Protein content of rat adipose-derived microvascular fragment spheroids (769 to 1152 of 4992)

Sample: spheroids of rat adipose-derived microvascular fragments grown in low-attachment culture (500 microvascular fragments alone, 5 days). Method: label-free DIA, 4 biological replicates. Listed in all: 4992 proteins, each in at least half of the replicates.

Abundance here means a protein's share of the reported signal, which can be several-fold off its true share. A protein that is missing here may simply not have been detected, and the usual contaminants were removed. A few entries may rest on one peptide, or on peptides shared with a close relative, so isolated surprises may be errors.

Psmb7 | 0.023%
Prdx4 | 0.023%
Ube2m | 0.023%
Htra1 | 0.023%
Ctbs | 0.023%
Tcp1 | 0.023%
S100b | 0.023%
Ap2b1 | 0.023%
Ddb1 | 0.023%
Pa2g4 | 0.023%
Nans | 0.023%
Scp2 | 0.023%
Uso1 | 0.023%
Ldhd | 0.023%
Caprin1 | 0.023%
Cct2 | 0.022%
Fkbp11 | 0.022%
Sec24d | 0.022%
Rtcb | 0.022%
Septin9 | 0.022%
Thbs2 | 0.022%
Suclg1 | 0.022%
Eif4e | 0.022%
Cnpy2 | 0.022%
Cd1d | 0.022%
Eif3f | 0.022%
Usp5 | 0.022%
Chchd3 | 0.022%
Gla | 0.022%
Actr1a | 0.022%
Dpp3 | 0.022%
Ube2i | 0.022%
Suclg2 | 0.022%
Hnrnpa2b1 | 0.022%
Apex1 | 0.022%
Arsa | 0.022%
Pdgfrb | 0.022%
Cox7a2 | 0.022%
Xpnpep1 | 0.022%
P4ha1 | 0.022%
Zyx | 0.021%
Vasp | 0.021%
Rab6a | 0.021%
Spcs3 | 0.021%
Pgm1 | 0.021%
Rbms2 | 0.021%
Lamtor4 | 0.021%
Psmd6 | 0.021%
Ap2s1 | 0.021%
Mbnl2 | 0.021%
Eif3i | 0.021%
Atp6v1b2 | 0.021%
AABR07034928.1 | 0.021%
Ifi30 | 0.021%
Lman1 | 0.021%
Psmd8 | 0.021%
Naga | 0.021%
Praf2 | 0.021%
Pygb | 0.021%
Psmd1 | 0.021%
Pdcd10 | 0.021%
Tmem43 | 0.021%
Rad23b | 0.021%
Ppp1cb | 0.021%
Btf3 | 0.02%
Psmc2 | 0.02%
Chchd2l3 | 0.02%
Myo1b | 0.02%
Lnpep | 0.02%
Tuba3a | 0.02%
Ppp1ca | 0.02%
Hnrnpr | 0.02%
Eif1b | 0.02%
Copz1 | 0.02%
Slc25a24 | 0.02%
Rhoc | 0.02%
Ipo5 | 0.02%
Ap2m1 | 0.02%
Vps26a | 0.02%
Snx18 | 0.02%
Pfkl | 0.02%
Cct7 | 0.02%
Micos10 | 0.02%
Arpc4 | 0.02%
Skic8 | 0.02%
Cct4 | 0.02%
Uqcrh | 0.02%
Aars1 | 0.02%
Trim28 | 0.02%
Cpt1a | 0.02%
Psmc5 | 0.02%
Nfkb2 | 0.02%
AABR07026797.1 | 0.02%
Hdlbp | 0.02%
LOC100360573 | 0.02%
Psmc6 | 0.02%
Acadvl | 0.02%
Mgp | 0.02%
Lsm4 | 0.019%
Gspt1 | 0.019%
Cd200 | 0.019%
Tpd52l2 | 0.019%
Hspb1 | 0.019%
Mfge8 | 0.019%
Mlec | 0.019%
Cyc1 | 0.019%
Mat2a | 0.019%
Akr7a2 | 0.019%
Slc25a11 | 0.019%
Cyb5b | 0.019%
Pgls | 0.019%
Ppid | 0.019%
Eif3l | 0.019%
G3bp1 | 0.019%
Immt | 0.019%
Rhog | 0.019%
Sec22b | 0.019%
Rars1 | 0.019%
Eif2s3 | 0.019%
Lap3 | 0.019%
Dsp | 0.019%
Atp5if1 | 0.019%
Ppme1 | 0.019%
Dnm2 | 0.019%
Rragc | 0.019%
Ap2a2 | 0.019%
Cd81 | 0.019%
Eif3h | 0.019%
Cd34 | 0.019%
Sacm1l | 0.019%
Igf2r | 0.019%
Gpx1 | 0.019%
Nipsnap3a | 0.018%
Fcgrt | 0.018%
Cald1 | 0.018%
Uqcrfs1 | 0.018%
Sf3a1 | 0.018%
Snx12 | 0.018%
Rpl35a | 0.018%
Stt3b | 0.018%
Sri | 0.018%
Cnn3 | 0.018%
Ssr3 | 0.018%
Nedd4 | 0.018%
Pdhb | 0.018%
Ctsz | 0.018%
Slc25a20 | 0.018%
Pecam1 | 0.018%
Eif3b | 0.018%
Ppp4c | 0.018%
Hsd17b11 | 0.018%
Psmd7 | 0.018%
Psmb5 | 0.018%
Pmm2 | 0.018%
Rbm3 | 0.018%
Api5 | 0.018%
Uggt1 | 0.018%
Cst3 | 0.018%
Rheb | 0.018%
RGD1311744 | 0.018%
Nap1l1 | 0.018%
Pdhx | 0.018%
Srp68 | 0.018%
Mesd | 0.018%
Sqor | 0.018%
Lcp1 | 0.018%
Arl6ip1 | 0.018%
Septin7 | 0.018%
Tmco1 | 0.018%
Lamb1 | 0.018%
Sec23a | 0.018%
Qars1 | 0.017%
Ugp2 | 0.017%
Strap | 0.017%
Pdha1l1 | 0.017%
Ufm1 | 0.017%
Nt5e | 0.017%
Pon2 | 0.017%
Sec16a | 0.017%
Vcl | 0.017%
Psmd4 | 0.017%
Nedd8 | 0.017%
Timm13 | 0.017%
Ctnna1 | 0.017%
Col4a1 | 0.017%
Glrx | 0.017%
Magt1 | 0.017%
Ppp6r3 | 0.017%
Farsa | 0.017%
Itga7 | 0.017%
Serpinf1 | 0.017%
Ddrgk1 | 0.017%
Erp44 | 0.017%
Sppl2a | 0.017%
Zc3h12a | 0.017%
Usp47 | 0.017%
Pdxk | 0.017%
Mmp14 | 0.017%
Micos13 | 0.016%
Farp1 | 0.016%
Naa15 | 0.016%
Tmed4 | 0.016%
Arhgdib | 0.016%
Ccdc22 | 0.016%
RGD1562178 | 0.016%
Nsfl1c | 0.016%
Ahcyl1 | 0.016%
Ndufa4 | 0.016%
Auh | 0.016%
Blmh | 0.016%
Pmpcb | 0.016%
Ppm1g | 0.016%
Mbnl1 | 0.016%
Xdh | 0.016%
Nnt | 0.016%
Ociad1 | 0.016%
Lars1 | 0.016%
Myo1c | 0.016%
Nptn | 0.016%
Sucla2 | 0.016%
Paics | 0.016%
Galk1 | 0.016%
Hmga1 | 0.016%
Basp1 | 0.016%
Hsd17b12 | 0.016%
Pafah1b1 | 0.016%
Map1lc3a | 0.016%
Tnpo1 | 0.016%
Spcs1 | 0.016%
Dpep1 | 0.016%
Rlc-a | 0.016%
Plaa | 0.016%
Pura | 0.016%
Eif2s1 | 0.016%
Afg3l2 | 0.016%
Esyt1 | 0.016%
Mydgf | 0.016%
Ncstn | 0.016%
Eif4g1 | 0.016%
Nars1 | 0.016%
Psmd5 | 0.016%
Prkar2a | 0.015%
Nit2 | 0.015%
Mcfd2 | 0.015%
Mfsd1 | 0.015%
Usp14 | 0.015%
Eif3c | 0.015%
Psmd12 | 0.015%
ENSRNOG00000067246 | 0.015%
Arl3 | 0.015%
Sec63 | 0.015%
Bst2 | 0.015%
Uba2 | 0.015%
Snrpb/Snrpn | 0.015%
Ist1 | 0.015%
Myh10 | 0.015%
Chp1 | 0.015%
Cope | 0.015%
Pvr | 0.015%
Abcb6 | 0.015%
Pfdn5 | 0.015%
Colgalt1 | 0.015%
Marcksl1 | 0.015%
Ilk | 0.015%
Tmem258b | 0.015%
Ggt5 | 0.015%
Glrx3 | 0.015%
LOC102549852 | 0.015%
Serpine1 | 0.015%
Rtraf | 0.015%
Crk | 0.015%
Decr1 | 0.015%
Rtn1 | 0.015%
Alg5 | 0.015%
Wars1 | 0.015%
Twf1 | 0.015%
Arl1 | 0.015%
Snx1 | 0.015%
Sod3 | 0.015%
Itgav | 0.015%
Naalad2 | 0.015%
Dnajb11 | 0.015%
Csrp1 | 0.015%
Skp1 | 0.015%
Hsd17b4 | 0.015%
Vamp8 | 0.015%
Ndrg1 | 0.015%
Adrm1 | 0.015%
Arhgef40 | 0.015%
Lxn | 0.015%
Carhsp1 | 0.015%
Pgm3 | 0.015%
Arl8a | 0.015%
Igg-2a | 0.015%
Prkacb | 0.015%
Rbbp7 | 0.015%
Vps8 | 0.015%
Eif3d | 0.015%
Gpx4 | 0.015%
Vapb | 0.015%
Acaa1a | 0.015%
Nmt1 | 0.015%
Impdh2 | 0.015%
Ciapin1 | 0.014%
Gsto1 | 0.014%
Gpd2 | 0.014%
Neu1 | 0.014%
Bst1 | 0.014%
Pf4 | 0.014%
Gnaq | 0.014%
Mrc1 | 0.014%
Ivd | 0.014%
Ostf1 | 0.014%
Etf1 | 0.014%
Acadm | 0.014%
Dpm1 | 0.014%
Enpp1 | 0.014%
Ddx6 | 0.014%
Pir | 0.014%
Gnpda1 | 0.014%
Cmpk1 | 0.014%
Lamb2 | 0.014%
Psmd3 | 0.014%
Lamtor1 | 0.014%
Ralb | 0.014%
Atl3 | 0.014%
Psmb9 | 0.014%
Ap3d1 | 0.014%
Cxcl3 | 0.014%
Cnpy3 | 0.014%
Slc25a1 | 0.014%
Arhgap1 | 0.014%
Ly6c | 0.014%
Icam2 | 0.014%
Sts | 0.014%
Capza1 | 0.014%
Nit1 | 0.014%
Col6a2 | 0.014%
Ssb | 0.014%
Gorasp2 | 0.014%
Fkbp9 | 0.014%
Hmgb2 | 0.014%
Ufd1 | 0.014%
Sephs1 | 0.014%
Ghitm | 0.014%
Adss | 0.014%
Pfdn2 | 0.014%
Casq1 | 0.014%
Abracl | 0.014%
Ktn1 | 0.014%
Trim56 | 0.014%
Plgrkt | 0.014%
Nradd | 0.013%
Eif3e | 0.013%
Ntn1 | 0.013%
Rbm8a | 0.013%
Myg1 | 0.013%
Rsu1 | 0.013%
Ppa1 | 0.013%
Gars1 | 0.013%
Pak2 | 0.013%
Acot9 | 0.013%
Eea1 | 0.013%
Gfus | 0.013%
Tomm20 | 0.013%
Ccl2 | 0.013%
Prkar1a | 0.013%
Spp1 | 0.013%
Dync1i2 | 0.013%
Tomm70 | 0.013%
Thbs1 | 0.013%
Samm50 | 0.013%
Sparc | 0.013%
Ddx1 | 0.013%
Eif3g | 0.013%
Impa1 | 0.013%
Ddx5 | 0.013%
Atp6v0c | 0.013%
Epb41l2 | 0.013%
LOC108348617 | 0.013%
Btf3l4 | 0.013%
Hdac2 | 0.013%
LOC100360940 | 0.013%
Nudt5 | 0.013%